# PURA – Purine rich element binding protein A in Sus scrofa [A0A5G2RGK0]

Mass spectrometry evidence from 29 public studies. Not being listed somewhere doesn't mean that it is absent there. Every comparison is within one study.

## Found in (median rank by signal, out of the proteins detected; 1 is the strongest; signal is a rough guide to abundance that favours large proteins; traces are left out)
  pituitary gland  #120 of 6400 (1 study)
  cerebral cortex  #540 of 4600 (1 study)
  small intestine submucosa  #310 of 1300 (1 study)
  stomach pylorus  #520 of 3000 (1 study)
  left ventricle  #680 of 5000 (1 study)
  caudate nucleus  #690 of 5100 (1 study)
  left atrium  #710 of 5200 (1 study)
  right ventricle  #740 of 5000 (1 study)
  bladder urothelium  #240 of 490 (1 study)
  right atrium  #810 of 5200 (1 study)
  stomach fundus  #640 of 2400 (1 study)
  duodenum  #780 of 3500 (1 study)
  jejunum  #780 of 3500 (1 study)
  pancreas  #1100 of 6500 (2 studies, 510 to 1600)
  lung  #700 of 2800 (2 studies, 520 to 880)
  lung  #940 of 4200 (2 studies, 600 to 1300)
  ileum  #850 of 3300 (1 study)
  glomerulus  #570 of 1400 (1 study)
  breast  #780 of 2200 (1 study)
  IPEC-J2 cells  #820 of 2000 (1 study)
  heart  #670 of 1400 (1 study)
  endometrium  #1400 of 5100 (1 study)
  anterior pituitary cells  #1600 of 6400 (1 study)
  heart  #980 of 2400 (1 study)
  kidney  #1200 of 3300 (1 study)
  vocal fold  #820 of 1600 (1 study)
  lung lower lobe  #1200 of 3200 (1 study)
  skeletal muscle  #1200 of 3000 (1 study)
  IPEC-J2 cells (Sus scrofa with Salmonella enterica)  #1000 of 2100 (1 study)
  lung upper lobe  #1300 of 2900 (1 study)
  distal colon  #1300 of 3200 (1 study)
  longissimus dorsi muscle  #1700 of 5100 (1 study)
  heart left ventricle  #1500 of 3500 (1 study)
  liver  #1500 of 3700 (2 studies, 1200 to 1900)
  cecum  #1700 of 3500 (1 study)
  peripheral blood mononuclear cells  #1500 of 2800 (1 study)
  pancreatic ductal organoids  #2700 of 8300 (1 study)

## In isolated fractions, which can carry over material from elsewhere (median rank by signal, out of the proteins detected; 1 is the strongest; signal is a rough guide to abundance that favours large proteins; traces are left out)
  heart, extracellular matrix  #80 of 530 (1 study)

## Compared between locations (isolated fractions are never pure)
  jejunum vs proximal colon, in gastrointestinal mucus of adult pig: 1.4-fold higher (n=3)